Title: Kidney proteome of wild rufous-collared sparrows (Zonotrichia capensis) from the FJ site, Atacama desert, Chile [1-327 of 655]

Kidneys were taken from adult rufous-collared sparrows caught at the FJ site, one of two Atacama desert locations studied. The birds were wild-caught for ecological proteomics, and the protein digests were analysed by bottom-up LC-MS/MS. Proteins were identified against a closely related sparrow's protein database, so many names come from the white-throated sparrow annotation.

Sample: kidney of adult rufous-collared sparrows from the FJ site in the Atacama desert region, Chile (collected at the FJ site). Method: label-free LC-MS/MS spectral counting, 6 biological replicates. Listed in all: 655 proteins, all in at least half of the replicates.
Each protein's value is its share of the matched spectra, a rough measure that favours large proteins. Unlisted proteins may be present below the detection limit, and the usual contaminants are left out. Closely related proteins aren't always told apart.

gene or accession	protein name	abundance (%)	found in
AIL33486.1		3.6	6/6
AIL33616.1		2.5	6/6
AIL33720.1		2	6/6
XP_005495222.1	serum albumin	1.7	6/6
XP_005495448.1	fructose-bisphosphate aldolase B	1.3	6/6
XP_005490962.1	60 kDa heat shock protein, mitochondrial	1.3	6/6
XP_005488734.1	aconitate hydratase, mitochondrial isoform X2	1.2	6/6
XP_005493859.1	alpha-enolase	1.2	6/6
XP_005486118.1	glyceraldehyde-3-phosphate dehydrogenase	1.1	6/6
XP_005487470.1	actin, cytoplasmic 1	1	6/6
XP_005497767.1	ATP synthase subunit beta, mitochondrial, partial	0.89	6/6
XP_005489103.1	phosphoenolpyruvate carboxykinase, cytosolic	0.79	6/6
XP_014128222.1	malate dehydrogenase, mitochondrial	0.79	6/6
XP_005490190.1	ATP synthase subunit alpha, mitochondrial	0.77	6/6
XP_005484620.1	phosphoglycerate kinase 1	0.68	6/6
XP_005486649.1		0.66	6/6
XP_005491734.1	catalase	0.65	6/6
XP_014121830.1	triosephosphate isomerase, partial	0.62	6/6
XP_014130142.1	heat shock cognate 71 kDa protein	0.61	6/6
XP_005484191.1	isocitrate dehydrogenase	0.6	6/6
XP_005489432.1	malate dehydrogenase, cytoplasmic	0.6	6/6
XP_014125036.1	spectrin alpha chain, non-erythrocytic 1 isoform X1	0.59	6/6
XP_005482610.1	acetyl-CoA acetyltransferase, mitochondrial	0.59	6/6
XP_014126809.1	stress-70 protein, mitochondrial	0.59	6/6
XP_005490922.1	ornithine aminotransferase, mitochondrial	0.57	6/6
XP_005485476.1	cytochrome b-c1 complex subunit 1, mitochondrial	0.56	6/6
XP_005479864.1	methylmalonate-semialdehyde dehydrogenase [acylating], mitochondrial	0.56	6/6
XP_005496644.1	trifunctional enzyme subunit alpha, mitochondrial	0.55	6/6
XP_014123059.1	electron transfer flavoprotein subunit alpha, mitochondrial	0.54	6/6
XP_005485518.2	transketolase	0.54	6/6
XP_014129382.1	trifunctional enzyme subunit beta, mitochondrial	0.52	6/6
XP_014124697.1	3-ketoacyl-CoA thiolase, mitochondrial	0.52	6/6
XP_005482271.1		0.51	6/6
XP_005489871.1	fructose-1,6-bisphosphatase 1	0.51	6/6
XP_005487692.1		0.51	6/6
XP_014131110.1	glutamate dehydrogenase 1, mitochondrial	0.51	6/6
XP_005492327.1	peroxiredoxin-6	0.5	6/6
XP_005496584.1	peptidyl-prolyl cis-trans isomerase A	0.5	6/6
XP_005481947.1	dihydrolipoyl dehydrogenase, mitochondrial	0.49	6/6
XP_005497639.2	isocitrate dehydrogenase	0.49	6/6
XP_005492311.1	4-trimethylaminobutyraldehyde dehydrogenase	0.49	6/6
XP_014125176.1	aspartate aminotransferase, mitochondrial	0.48	6/6
XP_005495457.1	medium-chain specific acyl-CoA dehydrogenase, mitochondrial	0.48	6/6
XP_005491787.1	transitional endoplasmic reticulum ATPase	0.47	6/6
XP_005488615.1	myosin-9	0.47	6/6
XP_005482997.1	succinate dehydrogenase [ubiquinone] flavoprotein subunit, mitochondrial	0.47	6/6
XP_014125262.1	10 kDa heat shock protein, mitochondrial	0.46	6/6
XP_005480351.1	vimentin isoform X2	0.45	6/6
XP_005482998.1	fumarate hydratase, mitochondrial	0.45	6/6
XP_005484206.1	NADH-ubiquinone oxidoreductase 75 kDa subunit, mitochondrial	0.44	6/6
XP_005483287.2	heat shock protein HSP 90-alpha	0.43	6/6
XP_005492744.1	cytoplasmic aconitate hydratase	0.43	6/6
XP_005489616.1	peroxisomal bifunctional enzyme	0.43	6/6
XP_005491062.1	Na(+)/H(+) exchange regulatory cofactor NHE-RF3 isoform X2	0.42	6/6
XP_005482270.2	peroxiredoxin-1	0.42	6/6
XP_014128596.1	ADP/ATP translocase 3	0.41	6/6
XP_014122780.1	cytochrome b-c1 complex subunit 2, mitochondrial	0.4	6/6
XP_005485540.1		0.4	6/6
XP_005487814.1	fatty acid-binding protein, brain	0.39	6/6
XP_005484744.1	hydroxyacyl-coenzyme A dehydrogenase, mitochondrial	0.39	6/6
XP_005481960.1		0.39	6/6
XP_005485516.1	choline dehydrogenase, mitochondrial	0.38	6/6
XP_005491209.1		0.37	6/6
XP_005491482.1	3-ketoacyl-CoA thiolase, peroxisomal	0.37	6/6
XP_005495785.1		0.37	6/6
XP_005490352.1	sorbitol dehydrogenase	0.37	6/6
XP_005479591.1	carbonic anhydrase 2 isoform X1	0.37	6/6
XP_005491999.2	78 kDa glucose-regulated protein	0.36	6/6
XP_014125208.1	MICOS complex subunit MIC60	0.36	6/6
XP_014121355.1	filamin-B	0.36	6/6
XP_005488035.1	sulfotransferase 1C1-like	0.36	6/6
XP_005495041.2	glutathione S-transferase kappa 1	0.36	6/6
XP_005490908.2	succinyl-CoA ligase	0.36	6/6
XP_005491599.1	aldehyde dehydrogenase, mitochondrial	0.36	6/6
XP_005487390.2	LOW QUALITY PROTEIN: acyl-coenzyme A synthetase ACSM4, mitochondrial-like	0.35	6/6
XP_005489599.1	serotransferrin	0.35	6/6
XP_005494816.1	nucleoside diphosphate kinase	0.35	6/6
XP_005480953.1	3-hydroxyisobutyrate dehydrogenase, mitochondrial	0.34	6/6
XP_005481539.1	voltage-dependent anion-selective channel protein 2	0.34	6/6
XP_005491883.1	tubulin beta-4B chain isoform X1	0.34	6/6
XP_005481233.1	phosphoglycerate mutase 1	0.34	6/6
XP_005494734.1		0.34	6/6
XP_005496073.2	protein disulfide-isomerase A3	0.33	6/6
XP_005497398.2	enoyl-CoA hydratase, mitochondrial	0.33	6/6
XP_014127207.1	fructose-bisphosphate aldolase C, partial	0.32	6/6
XP_005493483.1	superoxide dismutase	0.32	6/6
XP_005496483.2	ATP synthase subunit O, mitochondrial	0.32	6/6
XP_014123949.1	acyl-coenzyme A thioesterase 5	0.31	6/6
XP_005494131.1	peroxisomal acyl-coenzyme A oxidase 1 isoform X2	0.31	6/6
XP_005488491.2	peroxisomal multifunctional enzyme type 2	0.3	6/6
XP_005490304.1	ezrin	0.3	6/6
XP_014127066.1	short-chain specific acyl-CoA dehydrogenase, mitochondrial	0.3	6/6
XP_014127200.1	D-3-phosphoglycerate dehydrogenase	0.3	6/6
XP_005485539.1	alpha/beta hydrolase domain-containing protein 14B	0.29	6/6
XP_005489687.1	retinal dehydrogenase 1	0.29	6/6
XP_005479538.1	ribonuclease UK114	0.28	6/6
XP_014131061.1	vinculin	0.28	6/6
XP_005479522.1	polyadenylate-binding protein 1	0.28	6/6
XP_005493678.1	hydroxymethylglutaryl-CoA synthase, mitochondrial	0.28	6/6
XP_005481248.1	aspartate aminotransferase, cytoplasmic	0.28	6/6
XP_014128785.1	aflatoxin B1 aldehyde reductase member 2	0.27	6/6
XP_005486379.2	electron transfer flavoprotein-ubiquinone oxidoreductase, mitochondrial	0.27	6/6
XP_005492469.1	NADH dehydrogenase [ubiquinone] 1 alpha subcomplex subunit 9, mitochondrial	0.27	6/6
XP_005486168.1	sodium/potassium-transporting ATPase subunit alpha-1	0.27	6/6
XP_005496578.1		0.26	6/6
XP_005491486.1		0.26	6/6
XP_005480929.1	cytochrome c	0.25	6/6
XP_014128775.1		0.25	6/6
XP_005497344.2	elongation factor 2	0.25	6/6
XP_014128845.1	glutathione S-transferase-like	0.25	6/6
XP_005493005.1	protein deglycase DJ-1	0.24	6/6
XP_005479579.1	calbindin	0.24	6/6
XP_005492942.1	sideroflexin-1 isoform X1	0.24	6/6
XP_005492587.1	glucose-6-phosphate isomerase	0.24	6/6
XP_005486222.1	sodium/potassium-transporting ATPase subunit beta-1	0.24	6/6
XP_005494256.2	adenosylhomocysteinase	0.23	6/6
XP_005491989.1	gelsolin isoform X2	0.23	6/6
XP_005488149.1	superoxide dismutase	0.23	6/6
XP_005492781.1	L-lactate dehydrogenase B chain	0.23	6/6
XP_005483323.1	creatine kinase B-type isoform X1	0.22	6/6
XP_005496926.1	glycine N-acyltransferase-like protein 3	0.22	6/6
XP_014128057.1	histone H1.01	0.22	6/6
XP_005488471.1	pyruvate dehydrogenase E1 component subunit beta, mitochondrial	0.22	6/6
XP_005483052.1	mitochondrial amidoxime reducing component 2	0.22	6/6
XP_005480871.1	cytochrome c oxidase subunit NDUFA4	0.22	6/6
XP_014127030.1	alpha-aminoadipic semialdehyde dehydrogenase	0.21	6/6
XP_014130307.1	2,4-dienoyl-CoA reductase, mitochondrial	0.21	6/6
XP_005490137.1	cytochrome b-c1 complex subunit Rieske, mitochondrial	0.21	6/6
XP_005479853.1	dihydrolipoyllysine-residue succinyltransferase component of 2-oxoglutarate dehydrogenase complex, mitochondrial	0.21	6/6
XP_005492925.2	ATP synthase F(0) complex subunit B1, mitochondrial	0.2	6/6
XP_005489931.1	thioredoxin-dependent peroxide reductase, mitochondrial	0.2	6/6
XP_005494843.2	acyl-CoA synthetase family member 2, mitochondrial	0.2	6/6
XP_014128037.1	endoplasmin	0.2	6/6
XP_005492741.1	methylcrotonoyl-CoA carboxylase beta chain, mitochondrial	0.2	6/6
XP_005482433.1	succinyl-CoA ligase	0.2	6/6
XP_005488885.1	succinyl-CoA:3-ketoacid coenzyme A transferase 1, mitochondrial	0.2	6/6
XP_005479981.1		0.2	6/6
XP_005486846.1	spectrin beta chain, non-erythrocytic 1	0.2	6/6
XP_005483645.1	voltage-dependent anion-selective channel protein 1	0.19	6/6
XP_014124831.1	pyruvate kinase PKM	0.19	6/6
XP_014127080.1	phosphatidylethanolamine-binding protein 1	0.19	6/6
XP_005496438.1		0.19	6/6
XP_005488631.1		0.19	6/6
XP_005489062.1	ES1 protein homolog, mitochondrial	0.19	6/6
XP_005488819.1	talin-1	0.19	6/6
XP_005487024.1	long-chain specific acyl-CoA dehydrogenase, mitochondrial	0.18	6/6
XP_005497664.1	selenium-binding protein 1, partial	0.18	6/6
XP_014124510.1		0.18	6/6
XP_005486321.1	ATP synthase subunit e, mitochondrial	0.18	6/6
XP_005490344.1	tropomyosin alpha-1 chain isoform X9	0.18	6/6
XP_005482097.1	lipoamide acyltransferase component of branched-chain alpha-keto acid dehydrogenase complex, mitochondrial	0.18	6/6
XP_005484462.1	pyruvate dehydrogenase E1 component subunit alpha, somatic form, mitochondrial	0.18	6/6
XP_014128072.1	isovaleryl-CoA dehydrogenase, mitochondrial	0.17	6/6
XP_005479521.1	14-3-3 protein zeta/delta	0.17	6/6
XP_005486422.1	40S ribosomal protein S3a	0.17	6/6
XP_005480796.1	histone H2A.J	0.17	6/6
XP_005482894.2	aldose reductase-like isoform X1	0.17	6/6
XP_005487835.1	cytochrome c oxidase subunit 5A, mitochondrial	0.17	6/6
XP_005484681.1	alcohol dehydrogenase 1-like	0.17	6/6
XP_005481239.2		0.17	6/6
XP_005495491.1	transgelin	0.17	6/6
XP_005479935.1	actin, alpha cardiac muscle 1	0.17	6/6
XP_014122688.1	propionyl-CoA carboxylase alpha chain, mitochondrial isoform X1	0.16	6/6
XP_005488569.1	destrin	0.16	6/6
XP_005481999.1	NADH dehydrogenase [ubiquinone] 1 alpha subcomplex subunit 5	0.16	6/6
XP_005480842.1	NADH dehydrogenase [ubiquinone] 1 alpha subcomplex subunit 12	0.16	6/6
XP_005489058.1	pyridoxal kinase isoform X1	0.16	6/6
XP_005495966.2	transaldolase	0.15	6/6
XP_005483903.1	long-chain-fatty-acid--CoA ligase 1	0.15	6/6
XP_005493445.1	hydroxysteroid dehydrogenase-like protein 2	0.15	6/6
XP_005487016.1	3-hydroxyisobutyryl-CoA hydrolase, mitochondrial	0.15	6/6
XP_005484155.1	heterogeneous nuclear ribonucleoprotein A3 isoform X2	0.15	6/6
XP_014119718.1	NADH dehydrogenase [ubiquinone] iron-sulfur protein 6, mitochondrial	0.15	6/6
XP_014127852.1	ATP synthase subunit gamma, mitochondrial	0.15	6/6
XP_014122296.1	NADH dehydrogenase [ubiquinone] flavoprotein 2, mitochondrial	0.15	6/6
XP_014124126.1	probable 2-oxoglutarate dehydrogenase E1 component DHKTD1, mitochondrial isoform X1	0.15	6/6
XP_014123054.1	isocitrate dehydrogenase	0.15	6/6
XP_005490392.2	peptidyl-prolyl cis-trans isomerase B	0.14	6/6
XP_005490786.1	C-factor-like	0.14	6/6
XP_005479529.1	cytochrome c oxidase subunit 6C isoform X1	0.14	6/6
XP_014122622.1	ATP synthase-coupling factor 6, mitochondrial	0.14	6/6
XP_005494171.1	60S ribosomal protein L7a	0.14	6/6
XP_005493347.1	mitochondrial peptide methionine sulfoxide reductase	0.14	6/6
XP_005480215.1	pyruvate dehydrogenase protein X component, mitochondrial	0.14	6/6
XP_005485521.2	glutathione peroxidase 1	0.14	6/6
XP_005488878.1		0.14	6/6
XP_005480165.1	NADH dehydrogenase [ubiquinone] iron-sulfur protein 3, mitochondrial	0.14	6/6
XP_005482331.1	carnitine O-palmitoyltransferase 2, mitochondrial	0.14	6/6
XP_005481867.2	valacyclovir hydrolase	0.14	6/6
XP_005497748.2	citrate synthase, mitochondrial, partial	0.14	6/6
XP_014128668.1	protein disulfide-isomerase	0.13	6/6
XP_005493399.1	beta-ureidopropionase isoform X1	0.13	6/6
XP_014129012.1	60S ribosomal protein L23	0.13	6/6
XP_005485739.1	alpha-2-macroglobulin receptor-associated protein isoform X1	0.13	6/6
XP_014122179.1	LOW QUALITY PROTEIN: epoxide hydrolase 1-like	0.13	6/6
XP_014129018.1	LIM and SH3 domain protein 1	0.13	6/6
XP_005480798.1		0.13	6/6
XP_005488079.2	collagen alpha-2(IV) chain	0.13	6/6
XP_005493639.1		0.13	6/6
XP_005479545.2	cytochrome b-c1 complex subunit 7	0.13	6/6
XP_014119535.1	V-type proton ATPase subunit E 1	0.13	6/6
XP_005480799.1	histone H3	0.13	6/6
XP_005491864.1	C-1-tetrahydrofolate synthase, cytoplasmic	0.13	6/6
XP_014128848.1	glutathione S-transferase 2-like	0.13	6/6
XP_005491659.1	60S acidic ribosomal protein P2	0.12	6/6
XP_005492399.1	splicing factor, proline- and glutamine-rich	0.12	6/6
XP_014124859.1	elongation factor 1-delta isoform X2	0.12	6/6
XP_005487739.1	myosin-11 isoform X1	0.12	6/6
XP_005486051.1	tubulointerstitial nephritis antigen	0.12	6/6
XP_005495872.2	40S ribosomal protein S2	0.12	6/6
XP_014121612.1	grpE protein homolog 1, mitochondrial	0.12	6/6
XP_005482004.1	alpha-aminoadipic semialdehyde synthase, mitochondrial isoform X1	0.12	6/6
XP_005491042.1	mitochondrial pyruvate carrier 2	0.12	6/6
XP_005489630.2	propionyl-CoA carboxylase beta chain, mitochondrial, partial	0.12	6/6
XP_014130781.1	calreticulin, partial	0.12	6/6
XP_005488894.1	alanine--glyoxylate aminotransferase 2, mitochondrial	0.12	6/6
XP_005491089.1	phenazine biosynthesis-like domain-containing protein isoform X2	0.12	6/6
XP_005489046.1	cystathionine beta-synthase isoform X1	0.12	6/6
XP_005488521.1	xanthine dehydrogenase/oxidase	0.12	6/6
XP_005493173.1	nucleophosmin	0.12	6/6
XP_005496553.1	histidine triad nucleotide-binding protein 2, mitochondrial	0.12	6/6
XP_005483171.1	lactoylglutathione lyase	0.11	6/6
XP_014128780.1	F-actin-capping protein subunit beta isoform X2	0.11	6/6
XP_005494011.1	40S ribosomal protein S4, X isoform	0.11	6/6
XP_014121918.1	methylglutaconyl-CoA hydratase, mitochondrial	0.11	6/6
XP_005486925.1	collagen alpha-3(VI) chain	0.11	6/6
XP_005483476.2	fumarylacetoacetase	0.11	6/6
XP_005492159.2	enoyl-CoA delta isomerase 1, mitochondrial	0.11	6/6
XP_005488963.1		0.11	6/6
XP_014131553.1	non-specific lipid-transfer protein	0.11	6/6
XP_005494699.1	ATP synthase subunit g, mitochondrial	0.11	6/6
XP_005481757.1		0.11	6/6
XP_014131025.1	pyridine nucleotide-disulfide oxidoreductase domain-containing protein 2 isoform X2	0.11	6/6
XP_014129984.1	adseverin	0.11	6/6
XP_014130117.1	rab GDP dissociation inhibitor beta	0.11	6/6
XP_005494529.1	dihydropyrimidinase-related protein 2	0.11	6/6
XP_005484670.1	hematopoietic prostaglandin D synthase	0.11	6/6
XP_005495655.2	ATP synthase subunit d, mitochondrial	0.11	6/6
XP_014126767.1	cytochrome c oxidase subunit 4 isoform 1, mitochondrial	0.11	6/6
XP_005496920.1	glycine N-acyltransferase-like protein 3	0.1	6/6
XP_005495864.1	hydroxyacylglutathione hydrolase, mitochondrial	0.1	6/6
XP_014128827.1	2-hydroxyacyl-CoA lyase 1	0.1	6/6
XP_005494027.2	apoptosis-inducing factor 1, mitochondrial	0.1	6/6
XP_005483694.1	heterogeneous nuclear ribonucleoprotein H isoform X1	0.1	6/6
XP_005479818.1	maleylacetoacetate isomerase isoform X1	0.1	6/6
XP_014131282.1	succinate-semialdehyde dehydrogenase, mitochondrial	0.1	6/6
XP_005484680.1	alcohol dehydrogenase class-3	0.1	6/6
XP_005488520.1	EH domain-containing protein 3	0.1	6/6
XP_014131166.1	acyl-protein thioesterase 1	0.1	6/6
XP_005484333.1		0.099	6/6
XP_014130469.1	hepatoma-derived growth factor	0.099	6/6
XP_005495911.1	cytidine deaminase	0.099	6/6
XP_005487762.1	acyl-coenzyme A synthetase ACSM4, mitochondrial	0.099	6/6
XP_005487990.1	acyl-CoA-binding protein	0.098	6/6
XP_005497532.1	prolargin-like	0.096	6/6
XP_005483676.1		0.094	6/6
XP_005489487.1	D-beta-hydroxybutyrate dehydrogenase, mitochondrial	0.094	6/6
XP_005490055.1	14-3-3 protein beta/alpha	0.094	6/6
XP_005495120.1	D-amino-acid oxidase	0.094	6/6
XP_005489774.1	heterogeneous nuclear ribonucleoprotein U	0.093	6/6
XP_005490720.1	NADH dehydrogenase [ubiquinone] iron-sulfur protein 4, mitochondrial	0.093	6/6
XP_005488253.1	moesin isoform X1	0.093	6/6
XP_014121035.1	nucleolin	0.092	6/6
XP_005479497.1	dihydropyrimidinase	0.091	6/6
XP_005482393.2	cytochrome b-c1 complex subunit 6, mitochondrial	0.091	6/6
XP_014129362.1	dihydrolipoyllysine-residue acetyltransferase component of pyruvate dehydrogenase complex, mitochondrial	0.091	6/6
XP_005487970.1		0.091	6/6
XP_014124944.1	probable ATP-dependent RNA helicase DDX5	0.091	6/6
XP_005495280.1		0.091	6/6
XP_014121031.1	methylcrotonoyl-CoA carboxylase subunit alpha, mitochondrial	0.091	6/6
XP_014120911.1	inorganic pyrophosphatase 2, mitochondrial	0.091	6/6
XP_005494596.1	peptidyl-prolyl cis-trans isomerase FKBP4	0.089	6/6
XP_005481085.1	40S ribosomal protein SA	0.088	6/6
XP_005492931.1	branched-chain-amino-acid aminotransferase, cytosolic	0.088	6/6
XP_005482431.1	S-formylglutathione hydrolase	0.088	6/6
XP_005488748.2	LOW QUALITY PROTEIN: NADH dehydrogenase [ubiquinone] 1 alpha subcomplex subunit 6	0.088	6/6
XP_005496843.1	bifunctional ATP-dependent dihydroxyacetone kinase/FAD-AMP lyase (cyclizing)	0.088	6/6
XP_005486669.1		0.087	6/6
XP_005484593.2	55 kDa erythrocyte membrane protein	0.087	6/6
XP_005487253.1	protein disulfide-isomerase A6	0.087	6/6
XP_005488134.1	aldehyde dehydrogenase family 8 member A1	0.087	6/6
XP_005483352.1	adenylosuccinate synthetase isozyme 1	0.086	6/6
XP_005493118.1	heat shock 70 kDa protein 4	0.086	6/6
XP_005489209.1		0.085	6/6
XP_005480830.1	acyl-CoA synthetase short-chain family member 3, mitochondrial	0.084	6/6
XP_005493429.2	gamma-glutamyltranspeptidase 1 isoform X1	0.084	6/6
XP_014126840.1	alpha-2-macroglobulin-like	0.084	6/6
XP_005485287.1	desmin	0.083	5/6
XP_005493472.1	40S ribosomal protein S3	0.083	6/6
XP_005497331.2	V-type proton ATPase subunit B, brain...	0.083	6/6
XP_005479454.1	tumor protein D52 isoform X2	0.083	6/6
XP_005483906.1	ADP/ATP translocase 1	0.083	6/6
XP_014122928.1	nidogen-1, partial	0.083	6/6
XP_014123482.1	ras GTPase-activating-like protein IQGAP2 isoform X3	0.083	6/6
XP_014123652.1	cofilin-2	0.083	6/6
XP_005481610.1	2-oxoglutarate dehydrogenase-like, mitochondrial	0.082	6/6
XP_005480282.2	calcium-binding mitochondrial carrier protein Aralar2 isoform X1	0.081	6/6
XP_005496742.2	phospholipid hydroperoxide glutathione peroxidase, mitochondrial	0.081	6/6
XP_005495707.1	rho GDP-dissociation inhibitor 1	0.081	6/6
XP_005497551.1	mitochondrial 2-oxoglutarate/malate carrier protein	0.08	6/6
XP_014128924.1	protein NipSnap homolog 1	0.079	6/6
XP_005490001.1	arylamine N-acetyltransferase, pineal gland isozyme NAT-10	0.079	6/6
XP_005486612.1	cathepsin D	0.079	6/6
XP_014121613.1	WD repeat-containing protein 1	0.079	6/6
XP_005493393.1	macrophage migration inhibitory factor	0.078	6/6
XP_014129411.1	MICOS complex subunit MIC19	0.078	6/6
XP_005488993.2	LOW QUALITY PROTEIN: sushi domain-containing protein 2	0.078	6/6
XP_005488653.1	2-amino-3-ketobutyrate coenzyme A ligase, mitochondrial	0.078	6/6
XP_005481066.1	acyl-CoA dehydrogenase family member 11	0.078	6/6
XP_005494754.2	chloride intracellular channel protein 4	0.078	6/6
XP_005479403.1	hydroxyacid-oxoacid transhydrogenase, mitochondrial	0.078	6/6
XP_014123946.1	probable aminopeptidase NPEPL1	0.077	6/6
XP_005485126.1	sorting nexin-3 isoform X1	0.076	6/6
XP_005488654.1	histone H5	0.075	6/6
XP_005479463.1	fatty acid-binding protein, adipocyte isoform X1	0.073	6/6
XP_005495449.1		0.073	6/6
XP_005492641.1	thymocyte nuclear protein 1	0.073	6/6
XP_005495847.1		0.073	6/6
XP_014131060.1	NADH dehydrogenase [ubiquinone] 1 beta subcomplex subunit 8, mitochondrial	0.073	6/6
XP_005484892.1	alpha-2-HS-glycoprotein	0.073	6/6
XP_005488147.1	acetyl-CoA acetyltransferase, cytosolic	0.073	5/6
XP_014124315.1	serine--pyruvate aminotransferase	0.073	6/6
XP_014129907.1	L-2-hydroxyglutarate dehydrogenase, mitochondrial, partial	0.073	6/6
XP_005479367.1	40S ribosomal protein S20	0.073	6/6
XP_005490654.1	carnitine O-acetyltransferase isoform X1	0.072	6/6
XP_005486332.1		0.072	6/6
XP_014123348.1	high mobility group nucleosome-binding domain-containing protein 5	0.072	6/6

Enzymes of gluconeogenesis rank high, including fructose-bisphosphate aldolase B, cytosolic phosphoenolpyruvate carboxykinase and fructose-1,6-bisphosphatase 1. This fits the renal proximal tubule, which makes glucose and is rich in mitochondria; many fatty acid oxidation and respiratory chain enzymes also appear. Serum albumin near the top reflects blood held in the tissue.